== C11H1.9 CRAL-TRIO domain-containing protein, Caenorhabditis elegans [Q5WRP2] ==

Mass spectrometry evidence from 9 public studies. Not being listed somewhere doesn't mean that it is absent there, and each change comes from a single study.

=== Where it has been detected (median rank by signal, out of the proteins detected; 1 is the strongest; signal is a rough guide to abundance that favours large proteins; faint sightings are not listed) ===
- larva [#700 of 3300 (1 study)]
- young adult [#1800 of 4900 (1 study)]
- whole organism [#2500 of 4900 (2 studies, 2300 to 2600)]
- whole animal [#3100 of 5500 (2 studies, 2700 to 3500)]

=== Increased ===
- whole daf-2(e1370) mutant Caenorhabditis elegans larvae | L3 larvae (exiting dauer) vs dauer larvae | quantified only in L3 larva (n=3)

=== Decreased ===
- whole L1 larvae of Caenorhabditis elegans (wild type N2) | UV-B (60 mJ/cm2, 6 h) vs mock treatment | 5-fold (n=5)
- whole L1 larvae of Caenorhabditis elegans lin-52(n771) mutants | UV-B (60 mJ/cm2, 6 h) vs mock treatment | 5.2-fold (n=5)
- whole adult Caenorhabditis elegans worms fed E. coli HT115 | adult day 12 vs adult day 2, both control RNAi | 3-fold (n=5)
- 1-day-old adult Caenorhabditis elegans wild-type worms | cisplatin (300 ug/ml, 6 h) vs untreated | 2-fold (n=4)
- 1-day-old adult Caenorhabditis elegans sek-1 mutant worms | cisplatin (300 ug/ml, 6 h) vs untreated, in sek-1 mutants | 1.8-fold (n=4)

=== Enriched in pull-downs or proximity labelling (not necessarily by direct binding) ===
- oligo(dT) pull-downs from young adult wild-type Caenorhabditis elegans worms | UV-crosslinked vs non-crosslinked oligo(dT) capture, wild type | quantified only in WT crosslinked (n=2)